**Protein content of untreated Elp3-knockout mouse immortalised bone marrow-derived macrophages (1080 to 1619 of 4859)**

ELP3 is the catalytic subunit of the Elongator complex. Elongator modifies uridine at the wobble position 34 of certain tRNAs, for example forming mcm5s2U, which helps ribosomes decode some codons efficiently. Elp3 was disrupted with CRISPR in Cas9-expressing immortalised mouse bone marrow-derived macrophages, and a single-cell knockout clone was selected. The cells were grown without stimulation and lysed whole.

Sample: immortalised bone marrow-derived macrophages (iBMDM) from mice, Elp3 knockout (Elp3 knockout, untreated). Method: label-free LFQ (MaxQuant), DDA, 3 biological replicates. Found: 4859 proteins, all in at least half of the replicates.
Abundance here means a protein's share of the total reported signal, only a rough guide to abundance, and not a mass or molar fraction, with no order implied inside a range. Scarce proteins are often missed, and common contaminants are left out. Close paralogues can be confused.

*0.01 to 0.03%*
Aarsd1
Abce1
Abcf1
Abcf2
Abt1
Acaa1a
Acadm
Acads
Acot2/Acot1
Acot7
Acsl4
Actr1a
Adgre1
Adissp
Adnp
Afdn
Afg3l2
Aga
Agk
Ahcyl2
Aifm1
Aimp1
Ak3
Akr7a2
Aldh1l2
Ampd2
Ankfy1
Anxa11
Ap2a2
Apex1
Apip
Arcn1
Arglu1
Arhgap45
Arhgef2
Arhgef7
Arid1a
Arih1
Arl6ip1
Armc6
Arrb2
Arsb
Asph
Atad3a
Atg5
Atl2
Atox1
Atp2a2
Atp6ap1
Atp6v0a1
Atp6v1c1
Atp6v1e1
Atp6v1g1
Bcap29
Blvra
Bpnt1
Brd4
Brix1
Brk1
Bzw2
C1qc
Cad
Camk1
Capn5
Capzb
Cbfb
Ccar2
Ccdc50
Ccdc9
Cct6b
Cd36
Cdca3
Cdk18
Cep170
Cers2
Champ1
Cluh
Cnot2
Cnot9
Cnpy3
Colgalt1
Commd3
Copa
Cope
Cops4
Coq5
Coq9
Coro7
Cox17
Cox6c
Crk
Crnkl1
Cryzl1
Csk
Csnk2a2
Ctbp1
Ctbp2
Ctdp1
Ctnnd1
Ctss
Cul1
Cul2
Cul4b
Cwc22
Cwf19l1
Cyp51a1
D8Ertd738e
Dbnl
Dbt
Dcaf13
Dcakd
Dctn1
Dctpp1
Dcun1d1
Ddb1
Ddx39a
Ddx3y
Ddx46
Ddx56
Dgkz
Dhodh
Dhrs4
Diaph1
Dis3
Dnaja3
Dnajb1
Dnajc2
Dnajc3
Dnajc7
Dnm2
Dnpep
Dock2
Dohh
Dpm1
Drg1
Dstn
Dtymk
Dusp12
Dync1i2
Dync1li1
Echs1
Eed
Eef1b
Ehd4
Eif2s3x
Elac2
Elp1
Eno3
Epb41l2
Erap1
Erp29
Esf1
Etfa
Etfb
Etfdh
Ethe1
Etv6
Exosc4
Exosc7
Ezh1
Ezr
Fermt3
Fip1l1
Fkbp5
Flii
Fmnl1
Foxp1
Fxn
Gabarapl1
Galk1
Gar1
Gatd3
Get3
Gid8
Gla
Glo1
Gna13
Gnl3
Gnpda1
Gpd2
Gpsm3
Gtf2e2
H2-K1
Hadh
Hagh
Hars1
Hcfc1
Hdac1
Hibadh
Hk2
Hmbs
Hmga1
Hmgn5
Hnrnpdl
Hnrnpll
Hnrnpul2
Hsd17b10
Hsd17b12
Hsph1
Iars2
Idh3g
Ilf2
Ilf3
Inf2
Inip
Ino80d
Ipo4
Itga5
Itgb5
Kgd4
Kif20a
Lactb
Lamp1
Lamtor1
Lap3
Lars1
Lig1
Lmf2
Lsm14a
Ltv1
Luc7l3
Ly9
Lypla1
Lyz2
Mad1l1
Man2b1
Manba
Map2k3
Map4
Mapkapk2
Marchf5
Mavs
Mbd3
Mbp
Mcm5
Me2
Med8
Mfge8
Mfsd10
Mms19
Mob4
Morf4l1
Morf4l2
Mpp1
Mrpl13
Mrpl14
Mrpl22
Mrpl27
Mrpl3
Mrpl38
Mrpl47
Mrpl53
Mrpl9
Mrps12
Mrps17
Mrps2
Mrps24
Mrps27
Mrps5
Msr1
Mtdh
Mtx1
Myl12b/Myl9
Myo1c
Naa15
Naga
Napg
Naxd
Ncapd2
Ncbp1
Ncbp2
Ncf1
Ndrg3
Ndufa9
Ndufaf2
Ndufb4
Ndufb9
Ndufs3
Nes
Nfu1
Nhlrc2
Niban2
Noc3l
Noc4l
Nop14
Nop53
Nop9
Npc2
Nploc4
Npm3
Nptn
Nt5c
Nt5c2
Nt5c3b
Nucb2
Nufip2
Nup155
Nup37
Nup62
Nup98
Nutf2
Nvl
Ociad1
Ogfr
Ogt
Opa1
Ostf1
Ovca2
Oxa1l
Oxct1
P2rx7
Paics
Pals2
Park7
Parvg
Paxbp1
Pccb
Pdcd11
Pdcd6
Pdcd6ip
Pdhb
Peds1
Pelo
Pelp1
Pes1
Pfdn5
Phf6
Pik3ap1
Pin4
Pitpnb
Plau
Plcg2
Plek
Plod3
Pmf1
Pnpt1
Pofut1
Poldip2
Poldip3
Polr1b
Polr2i
Polrmt
Ppm1f
Ppm1g
Ppp1cb
Ppp1cc
Ppp1r10
Ppp1r18
Ppp1r8
Ppp2r5c
Ppp3ca
Ppp6r1
Ppp6r3
Prcp
Prkar1a
Prmt5
Prrc2c
Psmb2
Psmb3
Psmb7
Psmc3
Psmc6
Psmd8
Pspc1
Ptcd3
Ptges2
Ptk2b
Ptpa
Puf60
Pum2
Pus1
Pycr3
Pygb
Qars1
Qdpr
Rab10
Rab14
Rab1a
Rab1b
Rab21
Rab2a
Rab3gap2
Rab8a
Rae1
Raf1
Ranbp3
Rap1gds1
Rbis
Rbm26
Rbm27
Rbpj
Rcsd1
Recql5
Reep5
Rela
Rexo4
Rftn1
Rgs10
Riox1
Rnf40
Rnpep
Rpf1
Rpl34
Rpl38
Rpl7l1
Rpp25l
Rprd1b
Rps27
Rps27l
Rps28
Rps6ka3
Rps8
Rrp12
Rrp7a
Rrs1
Rtn3
Safb
Sap18
Sap30
Sar1a
Scamp2
Scarb1
Scp2
Scpep1
Sdhc
Sec11c
Sec22b
Sec23ip
Sec31a
Sec63
Seh1l
Sephs1
Sf3a3
Sh3bgrl
Slc25a13
Slc30a1
Slc39a10
Slc39a14
Slirp
Smarca4
Smarcc2
Smarcd2
Smc2
Smc3
Smc4
Smyd5
Snap23
Snrpa
Snrpb2
Snrpd1
Snu13
Son
Specc1
Spout1
Sptan1
Sqor
Srfbp1
Srm
Srp54
Srpk1
Srpra
Strn
Suclg2
Sumf1
Sumo2
Sun2
Supt16h
Supt5h
Sympk
Syne3
Szrd1
Tbca
Tbl3
Tecr
Tex264
Thoc6
Thop1
Timm10
Timm50
Tlr13
Tmem176b
Tmem214
Tmem9b
Tmx4
Tnpo3
Tor1aip2
Tpx2
Tsnax
Ttc9c
Ttll12
Tuba1c
Tut1
Twf2
Txlna
Txndc12
Txndc15
Txnl1
Uba2
Ubap2l
Ube2c
Ubl4a
Ubr4
Ubxn1
Uchl5
Ufc1
Ufsp2
Uggt1
Ugt1a7
Uqcrfs1
Usf1
Usp15
Usp39
Usp5
Utp3
Vasp
Vav1
Vcpip1
Vipas39
Vma12
Vps4a
Vrk1
Wdr33
Wdr5
Wdr55
Wdr74
Wdr77
Yars2
Yeats4
Yme1l1
Ythdc1
Ywhah
Ywhaq
Yy1
Zc3h13
Zc3h15
Zc3h18
Zc3h4
Znf106
Znf207
Zw10